D-2-hydroxyglutarate--pyruvate transhydrogenase DLD3 (DLD3), Saccharomyces cerevisiae

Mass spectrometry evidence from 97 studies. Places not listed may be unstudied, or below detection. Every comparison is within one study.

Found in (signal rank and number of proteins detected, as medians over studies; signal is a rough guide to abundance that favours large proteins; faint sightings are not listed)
- cultured cells | #300 of 3000 (86 studies, middle half 180 to 440)
- meiotic cells | #890 of 2600 (1 study)

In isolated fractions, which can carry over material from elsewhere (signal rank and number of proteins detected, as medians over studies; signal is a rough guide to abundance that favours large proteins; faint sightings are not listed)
- cultured cells, cytosol | #220 of 2600 (1 study)
- cultured cells, soluble fraction | #220 of 2200 (4 studies, 140 to 290)
- cultured cells, chromatin | #490 of 4300 (2 studies, 470 to 520)
- cultured cells, insoluble fraction | #450 of 3000 (2 studies, 410 to 480)
- cultured cells, monosome fraction F1 | #260 of 1000 (1 study)
- cultured cells, mitochondria | #560 of 4100 (1 study)
- cultured cells, polysome fraction F2 (disomes) | #270 of 920 (1 study)
- cultured cells, 24,000 g pellet | #580 of 3400 (1 study)
- cultured cells, 12,000 g pellet | #630 of 3600 (1 study)
- cultured cells, ribosomes | #460 of 1900 (1 study)
- cultured cells, 3,000 g pellet | #720 of 3900 (1 study)
- cultured cells, 6,000 g pellet | #790 of 4000 (1 study)
- cultured cells, 1,000 g pellet | #820 of 3900 (1 study)
- cultured cells, nucleus | #790 of 3300 (1 study)
- cultured cells, crude membranes | #900 of 3500 (1 study)

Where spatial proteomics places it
- cytosol | yeast cells

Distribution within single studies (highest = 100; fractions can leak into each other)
- fractions of cultured cells: whole 100, carbonate-washed membranes 30, crude membranes 26, ER membranes, Rtn1 immunoisolation 18
- fractions of cultured cells: 50 kDa filter retentate 100, 100 kDa filter retentate 72, 30 kDa filter retentate 14
- fractions of cultured cells: cytosol 100, 3,000 g pellet 25, 1,000 g pellet 20, 12,000 g pellet 20, down to 78,000 g pellet 6

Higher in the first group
- rpn4 deletion vs wild type, both untreated, in wild-type Saccharomyces cerevisiae cells grown in SCD medium: 1.5-fold (n=4)
- 46 °C for 30 min vs 25 °C, in soluble fraction of Saccharomyces cerevisiae cultures: 2.2-fold (n=3)
- Zeocin vs untreated, in wild-type cells, in chromatin fraction of alpha-factor G1-arrested Saccharomyces cerevisiae cells: 1.5-fold (n=3)
- 42 °C for 60 min vs 25 °C, Hsf1-depleted Msn2/4-deleted cells, in Saccharomyces cerevisiae cells: 2.6-fold (n=3)
- 37 °C for 60 min vs 25 °C, Hsf1-depleted Msn2/4-deleted cells, in Saccharomyces cerevisiae cells: 1.8-fold (n=3)
- Hsf1 depletion with Msn2/Msn4 deletion vs wild type, at 37 °C for 60 min, in Saccharomyces cerevisiae cells: 2.7-fold (n=3)
- Hsf1 depletion with Msn2/Msn4 deletion vs wild type, at 42 °C for 60 min, in Saccharomyces cerevisiae cells: 2.6-fold (n=3); this study has 3 more such comparisons
- PMR1 deletion vs wild type, in Saccharomyces cerevisiae cells grown on synthetic minimal glucose medium for 24 h: 1.4-fold (n=3)
- pho81 deletion vs wild type, both under phosphate starvation, in Saccharomyces cerevisiae W303-derived yeast cells: 2.3-fold (n=3)
- atg13 pho81 double deletion vs wild type, both under phosphate starvation, in Saccharomyces cerevisiae W303-derived yeast cells: 2.4-fold (n=3)
- desiccated and rehydrated soluble fraction vs total lysate, in clarified lysate of Saccharomyces cerevisiae BY4742 cells from log-phase culture: 1.7-fold (n=3)
- gid9 deletion vs wild type, both on ethanol, in Saccharomyces cerevisiae cells: 1.7-fold (n=4)

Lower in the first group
- 0.45 mM H2O2 (15 min) vs untreated, monosome fraction, in sucrose gradient fractions of formaldehyde-crosslinked cytoplasmic extracts from Saccharomyces cerevisiae BY4741 cells: 1.8-fold (n=4)
- 10 mM 3-AT (15 min) vs untreated, monosome fraction, in sucrose gradient fractions of formaldehyde-crosslinked cytoplasmic extracts from Saccharomyces cerevisiae BY4741 cells: 1.6-fold (n=4)
- 5 h vs 0 h in sporulation medium, in diploid SK1 budding yeast cells: 2-fold (n=3)
- 10 h vs 0 h in sporulation medium, in diploid SK1 budding yeast cells: 2.4-fold (n=3)
- ethanol vs glucose as carbon source, wild type, in Saccharomyces cerevisiae cells: 2.9-fold (n=4)
- oleate vs glucose as carbon source, in whole cells of Saccharomyces cerevisiae strain BY4741: 1.6-fold (n=4)

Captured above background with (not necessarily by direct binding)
- microcystin-LR beads (rapamycin-treated cells) vs empty beads, in pull-downs from Saccharomyces cerevisiae cell lysates: 2.8-fold (n=3)

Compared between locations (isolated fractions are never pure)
- Elo3-isolated ER membranes vs whole cell lysate, in Saccharomyces cerevisiae cells expressing Elo3 bait grown in SCD complete medium: 3.6-fold lower (n=3)
- Rtn1-isolated ER membranes vs whole cell lysate, in Saccharomyces cerevisiae cells expressing Rtn1 bait grown in SCD complete medium: 2.9-fold lower (n=3)